# Hydroxylamine-dependent acyl-biotin exchange capture of proteins from human HEK293 cells (rows 1–252 of 505)

Acyl-biotin exchange is a way to find S-palmitoylated proteins. Free cysteines are first blocked with N-ethylmaleimide, then hydroxylamine cleaves cysteine thioester bonds, and the newly freed cysteines are labelled with a cleavable biotin and pulled down on streptavidin. Aliquots processed without hydroxylamine serve as the background control. Here HEK293 cell lysates were put through this procedure, and the captured proteins were redissolved either in urea or in buffers with the mild detergent n-dodecyl-β-D-maltoside before digestion; the buffers are pooled within each side.

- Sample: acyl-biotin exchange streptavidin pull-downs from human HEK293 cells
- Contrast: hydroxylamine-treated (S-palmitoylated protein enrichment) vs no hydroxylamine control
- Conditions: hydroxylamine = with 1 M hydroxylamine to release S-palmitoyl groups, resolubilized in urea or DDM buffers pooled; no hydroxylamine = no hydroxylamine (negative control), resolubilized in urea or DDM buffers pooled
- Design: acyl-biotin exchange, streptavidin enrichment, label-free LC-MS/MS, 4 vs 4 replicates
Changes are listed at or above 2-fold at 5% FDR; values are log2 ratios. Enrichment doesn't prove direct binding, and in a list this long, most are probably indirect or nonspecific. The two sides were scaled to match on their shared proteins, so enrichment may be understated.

Of 2047 proteins compared, 505 were enriched.

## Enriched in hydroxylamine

| symbol | description | log2 ratio | same direction in |
| --- | --- | --- | --- |
| H2AC14/H2AC12/H2AJ/… | Histone H2A type 1-J | +6.5 | 4/4 |
| BTF3 | Transcription factor BTF3 | +6.2 | 4/4 |
| RPS13 | Small ribosomal subunit protein uS15 | +5.9 | 4/4 |
| H2BC21/H2BC3/H2BC17/… | Histone H2B type 2-E | +5.7 | 4/4 |
| RPL35 | Large ribosomal subunit protein uL29 | +5.1 | 4/4 |
| PRDX3 | Thioredoxin-dependent peroxide reductase, mitochondrial | +4.7 | 4/4 |
| PSMD4 | 26S proteasome non-ATPase regulatory subunit 4 | +4.6 | 4/4 |
| HNRNPA0 | Heterogeneous nuclear ribonucleoprotein A0 | +4.6 | 4/4 |
| CALR | Calreticulin | +4.6 | 4/4 |
| DCTN2 | Dynactin subunit 2 | +4.4 | 4/4 |
| NOLC1 | Nucleolar and coiled-body phosphoprotein 1 | +4.4 | 4/4 |
| UCHL3 | Ubiquitin carboxyl-terminal hydrolase isozyme L3 | +4.3 | 4/4 |
| PGRMC1 | Membrane-associated progesterone receptor component 1 | +4.3 | 4/4 |
| DPYSL5 | Dihydropyrimidinase-related protein 5 | +4.3 | 4/4 |
| FTH1 | Ferritin heavy chain | +4.2 | 4/4 |
| STX12 | Syntaxin-12 | +4.2 | 4/4 |
| RPS7 | Small ribosomal subunit protein eS7 | +4.2 | 4/4 |
| NDUFS3 | NADH dehydrogenase [ubiquinone] iron-sulfur protein 3, mitochondrial | +4.1 | 4/4 |
| RPS19 | Small ribosomal subunit protein eS19 | +4.1 | 4/4 |
| ANXA2/ANXA2P2 | Annexin A2 | +4.1 | 4/4 |
| MYL12A/MYL12B/MYL9 | Myosin regulatory light chain 12A | +4.1 | 4/4 |
| ST13/ST13P4/ST13P5 | Hsc70-interacting protein | +4.1 | 4/4 |
| ANP32E | Acidic leucine-rich nuclear phosphoprotein 32 family member E | +4.0 | 4/4 |
| SNRPA1 | U2 small nuclear ribonucleoprotein A' | +4.0 | 4/4 |
| DEK | Protein DEK | +4.0 | 4/4 |
| PSMA7 | Proteasome subunit alpha type-7 | +3.9 | 4/4 |
| PSMB2 | Proteasome subunit beta type-2 | +3.9 | 4/4 |
| GAPDH | Glyceraldehyde-3-phosphate dehydrogenase | +3.9 | 4/4 |
| API5 | Apoptosis inhibitor 5 | +3.9 | 4/4 |
| ANXA6 | Annexin A6 | +3.8 | 4/4 |
| TXNDC5 | Thioredoxin domain-containing protein 5 | +3.7 | 4/4 |
| CANX | Calnexin | +3.7 | 4/4 |
| HNRNPD | Heterogeneous nuclear ribonucleoprotein D0 | +3.7 | 4/4 |
| SSB | Lupus La protein | +3.7 | 4/4 |
| CD276 | CD276 antigen | +3.7 | 4/4 |
| TAF15 | TATA-binding protein-associated factor 2N | +3.6 | 4/4 |
| YBX3 | Y-box-binding protein 3 | +3.6 | 4/4 |
| MT-CO2 | Cytochrome c oxidase subunit 2 | +3.6 | 4/4 |
| C1QBP | Complement component 1 Q subcomponent-binding protein, mitochondrial | +3.6 | 4/4 |
| P4HB | Protein disulfide-isomerase | +3.6 | 4/4 |
| ZC3H15 | Zinc finger CCCH domain-containing protein 15 | +3.6 | 4/4 |
| LRRC59 | Leucine-rich repeat-containing protein 59 | +3.5 | 4/4 |
| CNPY2 | Protein canopy homolog 2 | +3.5 | 4/4 |
| GSPT1 | Eukaryotic peptide chain release factor GTP-binding subunit ERF3A | +3.4 | 4/4 |
| LMNB1 | Lamin-B1 | +3.4 | 4/4 |
| SRP14 | Signal recognition particle 14 kDa protein | +3.4 | 4/4 |
| RPS10 | Small ribosomal subunit protein eS10 | +3.4 | 4/4 |
| SNRPG/SNRPGP15 | Small nuclear ribonucleoprotein G | +3.4 | 4/4 |
| PRMT1 | Protein arginine N-methyltransferase 1 | +3.4 | 4/4 |
| PPP2R1A | Serine/threonine-protein phosphatase 2A 65 kDa regulatory subunit A alpha isoform | +3.4 | 4/4 |
| DARS2 | Aspartate--tRNA ligase, mitochondrial | +3.3 | 4/4 |
| SSBP1 | Single-stranded DNA-binding protein, mitochondrial | +3.3 | 4/4 |
| RTN4 | Reticulon-4 | +3.3 | 4/4 |
| LSM2 | U6 snRNA-associated Sm-like protein LSm2 | +3.3 | 4/4 |
| EIF5A/EIF5AL1 | Eukaryotic translation initiation factor 5A-1 | +3.3 | 4/4 |
| H1-2 | Histone H1.2 | +3.3 | 4/4 |
| DCTPP1 | dCTP pyrophosphatase 1 | +3.3 | 4/4 |
| PDIA4 | Protein disulfide-isomerase A4 | +3.3 | 4/4 |
| COPZ1 | Coatomer subunit zeta-1 | +3.2 | 4/4 |
| EIF3I | Eukaryotic translation initiation factor 3 subunit I | +3.2 | 4/4 |
| SUPT16H | FACT complex subunit SPT16 | +3.2 | 4/4 |
| HDGFL2 | Hepatoma-derived growth factor-related protein 2 | +3.2 | 4/4 |
| PPA1 | Inorganic pyrophosphatase | +3.1 | 4/4 |
| G3BP1 | Ras GTPase-activating protein-binding protein 1 | +3.1 | 4/4 |
| SNAP23 | Synaptosomal-associated protein 23 | +3.1 | 4/4 |
| CPNE3 | Copine-3 | +3.1 | 4/4 |
| EZR | Ezrin | +3.1 | 4/4 |
| MRE11 | Double-strand break repair protein MRE11 | +3.0 | 4/4 |
| ANP32A | Acidic leucine-rich nuclear phosphoprotein 32 family member A | +3.0 | 4/4 |
| NDUFS2 | NADH dehydrogenase [ubiquinone] iron-sulfur protein 2, mitochondrial | +3.0 | 4/4 |
| SALL2 | Sal-like protein 2 | +3.0 | 3/3 |
| VDAC1 | Non-selective voltage-gated ion channel VDAC1 | +3.0 | 4/4 |
| HNRNPA2B1 | Heterogeneous nuclear ribonucleoproteins A2/B1 | +3.0 | 4/4 |
| SNRPD3 | Small nuclear ribonucleoprotein Sm D3 | +2.9 | 4/4 |
| DDX18 | ATP-dependent RNA helicase DDX18 | +2.9 | 4/4 |
| POLR2C | DNA-directed RNA polymerase II subunit RPB3 | +2.9 | 4/4 |
| NAP1L1 | Nucleosome assembly protein 1-like 1 | +2.9 | 4/4 |
| BZW2 | eIF5-mimic protein 1 | +2.9 | 4/4 |
| PSMA2 | Proteasome subunit alpha type-2 | +2.9 | 4/4 |
| VAT1 | Synaptic vesicle membrane protein VAT-1 homolog | +2.9 | 4/4 |
| SRSF3 | Serine/arginine-rich splicing factor 3 | +2.8 | 4/4 |
| SF3A1 | Splicing factor 3A subunit 1 | +2.8 | 4/4 |
| RPL31 | Large ribosomal subunit protein eL31 | +2.8 | 4/4 |
| ACTN1 | Alpha-actinin-1 | +2.8 | 4/4 |
| ATP5F1C | ATP synthase F(1) complex subunit gamma, mitochondrial | +2.8 | 4/4 |
| RPA3 | Replication protein A 14 kDa subunit | +2.8 | 4/4 |
| ETFA | Electron transfer flavoprotein subunit alpha, mitochondrial | +2.8 | 4/4 |
| HACD3 | Very-long-chain (3R)-3-hydroxyacyl-CoA dehydratase 3 | +2.8 | 4/4 |
| HADH | Hydroxyacyl-coenzyme A dehydrogenase, mitochondrial | +2.8 | 4/4 |
| XPO1 | Exportin-1 | +2.7 | 4/4 |
| DDX1 | ATP-dependent RNA helicase DDX1 | +2.7 | 4/4 |
| ANXA5 | Annexin A5 | +2.7 | 4/4 |
| RPL38 | Large ribosomal subunit protein eL38 | +2.7 | 4/4 |
| CKAP4 | Cytoskeleton-associated protein 4 | +2.7 | 4/4 |
| EWSR1 | RNA-binding protein EWS | +2.7 | 4/4 |
| NUDC | Nuclear migration protein nudC | +2.7 | 4/4 |
| MRPL1 | Large ribosomal subunit protein uL1m | +2.7 | 4/4 |
| ATXN10 | Ataxin-10 | +2.7 | 4/4 |
| FKBP4 | Peptidyl-prolyl cis-trans isomerase FKBP4 | +2.7 | 4/4 |
| HPRT1 | Hypoxanthine-guanine phosphoribosyltransferase | +2.7 | 4/4 |
| MLEC | Malectin | +2.7 | 4/4 |
| TPM4 | Tropomyosin alpha-4 chain | +2.7 | 4/4 |
| SMU1 | WD40 repeat-containing protein SMU1 | +2.7 | 4/4 |
| RPL17 | Large ribosomal subunit protein uL22 | +2.7 | 4/4 |
| RPS4X | Small ribosomal subunit protein eS4, X isoform | +2.6 | 4/4 |
| SRP68 | Signal recognition particle subunit SRP68 | +2.6 | 4/4 |
| ADAR | Double-stranded RNA-specific adenosine deaminase | +2.6 | 4/4 |
| SYAP1 | Synapse-associated protein 1 | +2.6 | 4/4 |
| VIM | Vimentin | +2.6 | 4/4 |
| DDOST | Dolichyl-diphosphooligosaccharide--protein glycosyltransferase 48 kDa subunit | +2.6 | 4/4 |
| PSMD1 | 26S proteasome non-ATPase regulatory subunit 1 | +2.6 | 4/4 |
| AAMP | Angio-associated migratory cell protein | +2.6 | 4/4 |
| GLO1 | Lactoylglutathione lyase | +2.6 | 4/4 |
| CAPNS1 | Calpain small subunit 1 | +2.6 | 4/4 |
| MATR3 | Matrin-3 | +2.6 | 4/4 |
| NDUFV1 | NADH dehydrogenase [ubiquinone] flavoprotein 1, mitochondrial | +2.5 | 4/4 |
| RPL36 | Large ribosomal subunit protein eL36 | +2.5 | 4/4 |
| RPSA/RPSA2 | Small ribosomal subunit protein uS2 | +2.5 | 4/4 |
| CPSF6 | Cleavage and polyadenylation specificity factor subunit 6 | +2.5 | 4/4 |
| SLC3A2 | Amino acid transporter heavy chain SLC3A2 | +2.5 | 4/4 |
| DBN1 | Drebrin | +2.5 | 4/4 |
| EIF2S2 | Eukaryotic translation initiation factor 2 subunit 2 | +2.5 | 4/4 |
| ZRANB2 | Zinc finger Ran-binding domain-containing protein 2 | +2.5 | 4/4 |
| ATP5F1B | ATP synthase F(1) complex subunit beta, mitochondrial | +2.4 | 4/4 |
| OLA1 | Obg-like ATPase 1 | +2.4 | 4/4 |
| EIF4B | Eukaryotic translation initiation factor 4B | +2.4 | 4/4 |

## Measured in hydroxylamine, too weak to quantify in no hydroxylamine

| gene | protein | replicates detected |
| --- | --- | --- |
| SET/SETSIP | Protein SET | 4/4 |
| CALM3/CALM2/CALM1 | Calmodulin-3 | 4/4 |
| ACTA1/ACTC1/ACTG2/… | Actin, alpha skeletal muscle | 4/4 |
| H2BC14/H2BC15/H2BC9/… | Histone H2B type 1-M | 4/4 |
| MARCKS | Myristoylated alanine-rich C-kinase substrate | 4/4 |
| CALU | Calumenin | 4/4 |
| SNRPD1 | Small nuclear ribonucleoprotein Sm D1 | 4/4 |
| RAD23B | UV excision repair protein RAD23 homolog B | 4/4 |
| RCN1 | Reticulocalbin-1 | 4/4 |
| HSP90AB2P | Putative heat shock protein HSP 90-beta 2 | 4/4 |
| RPN2 | Dolichyl-diphosphooligosaccharide--protein glycosyltransferase subunit 2 | 4/4 |
| H2AZ2/H2AZ1 | Histone H2A.V | 4/4 |
| LSM8 | U6 snRNA-associated Sm-like protein LSm8 | 4/4 |
| SNRPN/SNRPB | Small nuclear ribonucleoprotein-associated protein N | 4/4 |
| NUCKS1 | Nuclear ubiquitous casein and cyclin-dependent kinase substrate 1 | 4/4 |
| CYB5B | Cytochrome b5 type B | 4/4 |
| RCN2 | Reticulocalbin-2 | 4/4 |
| BSG | Basigin | 4/4 |
| TRAPPC3 | Trafficking protein particle complex subunit 3 | 4/4 |
| THRAP3 | Thyroid hormone receptor-associated protein 3 | 4/4 |
| SNRNP70 | U1 small nuclear ribonucleoprotein 70 kDa | 4/4 |
| HEBP2 | Heme-binding protein 2 | 4/4 |
| DIABLO | Diablo IAP-binding mitochondrial protein | 4/4 |
| ATP5F1D | ATP synthase F(1) complex subunit delta, mitochondrial | 4/4 |
| DNAJC5 | DnaJ homolog subfamily C member 5 | 4/4 |
| CLTA | Clathrin light chain A | 4/4 |
| RAP2B | Ras-related protein Rap-2b | 4/4 |
| SGTA | Small glutamine-rich tetratricopeptide repeat-containing protein alpha | 4/4 |
| PNN | Pinin | 4/4 |
| BTF3L4 | Transcription factor BTF3 homolog 4 | 4/4 |
| SIGMAR1 | Sigma non-opioid intracellular receptor 1 | 4/4 |
| SMARCA5 | SWI/SNF-related matrix-associated actin-dependent regulator of chromatin subfamily A member 5 | 4/4 |
| TXN | Thioredoxin | 4/4 |
| CIRBP | Cold-inducible RNA-binding protein | 4/4 |
| CYB5A | Cytochrome b5 | 4/4 |
| TOP2A | DNA topoisomerase 2-alpha | 4/4 |
| PEX19 | Peroxisomal biogenesis factor 19 | 4/4 |
| SRSF7 | Serine/arginine-rich splicing factor 7 | 4/4 |
| TFAM | Transcription factor A, mitochondrial | 4/4 |
| SUB1 | Activated RNA polymerase II transcriptional coactivator p15 | 4/4 |
| BZW1 | eIF5-mimic protein 2 | 4/4 |
| TSN | Translin | 4/4 |
| DNAJA2 | DnaJ homolog subfamily A member 2 | 4/4 |
| ATP5MG | ATP synthase F(0) complex subunit g, mitochondrial | 4/4 |
| CHMP4B | Charged multivesicular body protein 4b | 4/4 |
| PGRMC2 | Membrane-associated progesterone receptor component 2 | 4/4 |
| CFDP1 | Craniofacial development protein 1 | 4/4 |
| EIF4E | Eukaryotic translation initiation factor 4E | 4/4 |
| SMARCE1 | SWI/SNF-related matrix-associated actin-dependent regulator of chromatin subfamily E member 1 | 4/4 |
| HMGN5 | High mobility group nucleosome-binding domain-containing protein 5 | 4/4 |
| PYM1 | Partner of Y14 and mago | 4/4 |
| TPD52 | Tumor protein D52 | 4/4 |
| B4GAT1 | Beta-1,4-glucuronyltransferase 1 | 4/4 |
| PAFAH1B2 | Platelet-activating factor acetylhydrolase IB subunit alpha2 | 4/4 |
| MYL1/MYL3 | Myosin light chain 1/3, skeletal muscle isoform | 4/4 |
| HNRNPDL | Heterogeneous nuclear ribonucleoprotein D-like | 4/4 |
| HYPK | Huntingtin-interacting protein K | 4/4 |
| H2AC6/H2AC25/H2AC4 | Histone H2A type 1-C | 4/4 |
| NDUFA5 | NADH dehydrogenase [ubiquinone] 1 alpha subcomplex subunit 5 | 4/4 |
| SNRPB2 | U2 small nuclear ribonucleoprotein B'' | 4/4 |
| RAB14 | Ras-related protein Rab-14 | 4/4 |
| SAR1A | Small COPII coat GTPase SAR1A | 4/4 |
| H2AX/H2AC1 | Histone H2AX | 4/4 |
| CDH2 | Cadherin-2 | 4/4 |
| PPA2 | Inorganic pyrophosphatase 2, mitochondrial | 4/4 |
| NEDD8 | Ubiquitin-like protein NEDD8 | 4/4 |
| UCHL5 | Ubiquitin carboxyl-terminal hydrolase isozyme L5 | 4/4 |
| TXNDC12 | Thioredoxin domain-containing protein 12 | 4/4 |
| PBDC1 | Protein PBDC1 | 4/4 |
| RPL22L1 | Ribosomal protein eL22-like | 4/4 |
| SCARB2 | Lysosome membrane protein 2 | 4/4 |
| TPD52L2 | Tumor protein D54 | 4/4 |
| CZIB | CXXC motif containing zinc binding protein | 4/4 |
| RWDD1 | RWD domain-containing protein 1 | 4/4 |
| NFU1 | NFU1 iron-sulfur cluster scaffold homolog, mitochondrial | 4/4 |
| RRAS2 | Ras-related protein R-Ras2 | 4/4 |
| POTEE/POTEI | POTE ankyrin domain family member E | 4/4 |
| GTF2F2 | General transcription factor IIF subunit 2 | 4/4 |
| FIP1L1 | Pre-mRNA 3'-end-processing factor FIP1 | 4/4 |
| TIMM50 | Mitochondrial import inner membrane translocase subunit TIM50 | 4/4 |
| DDRGK1 | DDRGK domain-containing protein 1 | 4/4 |
| LAMP2 | Lysosome-associated membrane glycoprotein 2 | 4/4 |
| CHMP4A | Charged multivesicular body protein 4a | 4/4 |
| SNCA | Alpha-synuclein | 4/4 |
| SYNE1 | Nesprin-1 | 4/4 |
| UBQLN1 | Ubiquilin-1 | 4/4 |
| SMS | Spermine synthase | 4/4 |
| NENF | Neudesin | 4/4 |
| RTRAF | RNA transcription, translation and transport factor protein | 4/4 |
| GGCT | Gamma-glutamylcyclotransferase | 4/4 |
| VAPA | Vesicle-associated membrane protein-associated protein A | 4/4 |
| ARMT1 | Damage-control phosphatase ARMT1 | 4/4 |
| VRK1 | Serine/threonine-protein kinase VRK1 | 4/4 |
| UQCR10 | Cytochrome b-c1 complex subunit 9 | 4/4 |
| DTYMK | Thymidylate kinase | 4/4 |
| NUCB1 | Nucleobindin-1 | 4/4 |
| CD151 | CD151 antigen | 4/4 |
| SF3B4 | Splicing factor 3B subunit 4 | 4/4 |
| MAP2K1 | Dual specificity mitogen-activated protein kinase kinase 1 | 4/4 |
| RAP1GDS1 | Rap1 GTPase-GDP dissociation stimulator 1 | 4/4 |
| GID8 | Glucose-induced degradation protein 8 homolog | 4/4 |
| SRSF9 | Serine/arginine-rich splicing factor 9 | 4/4 |
| TECR | Very-long-chain enoyl-CoA reductase | 4/4 |
| TMED5 | Transmembrane emp24 domain-containing protein 5 | 4/4 |
| HINT2 | Adenosine 5'-monophosphoramidase HINT2 | 4/4 |
| EIF1AD | Probable RNA-binding protein EIF1AD | 4/4 |
| FAM114A2 | Protein FAM114A2 | 4/4 |
| RPS29 | Small ribosomal subunit protein uS14 | 4/4 |
| PLSCR1 | Phospholipid scramblase 1 | 4/4 |
| RALA | Ras-related protein Ral-A | 4/4 |
| ZPR1 | Zinc finger protein ZPR1 | 4/4 |
| TIAL1 | Nucleolysin TIAR | 4/4 |
| PFDN6 | Prefoldin subunit 6 | 4/4 |
| FAM50A | Protein FAM50A | 4/4 |
| VPS29 | Vacuolar protein sorting-associated protein 29 | 4/4 |
| SEC61A1 | Protein transport protein Sec61 subunit alpha isoform 1 | 4/4 |
| BRIX1 | Ribosome biogenesis protein BRX1 homolog | 4/4 |
| LIMA1 | LIM domain and actin-binding protein 1 | 4/4 |
| DCUN1D5 | DCN1-like protein 5 | 4/4 |
| DHPS | Deoxyhypusine synthase | 4/4 |
| RAVER1 | Ribonucleoprotein PTB-binding 1 | 4/4 |
| CHLSN | Protein cholesin | 4/4 |
| HEXB | Beta-hexosaminidase subunit beta | 4/4 |
| AASDHPPT | L-aminoadipate-semialdehyde dehydrogenase-phosphopantetheinyl transferase | 4/4 |
| HNRNPUL2 | Heterogeneous nuclear ribonucleoprotein U-like protein 2 | 4/4 |
| PRPS2 | Ribose-phosphate pyrophosphokinase 2 | 4/4 |

Membrane proteins with known or suspected palmitoylation, such as phospholipid scramblase 1, syntaxin-12 and serine incorporator 1, are captured only or much more strongly with hydroxylamine. Histones, ribosomal proteins and other abundant nuclear and cytosolic proteins also rank highly. Acyl-biotin exchange is known to pick up some proteins that are not palmitoylated, so individual hits are candidates rather than confirmed sites. The four samples on each side appear to be the four redissolving buffers applied to material from one cell line, not independent biological replicates.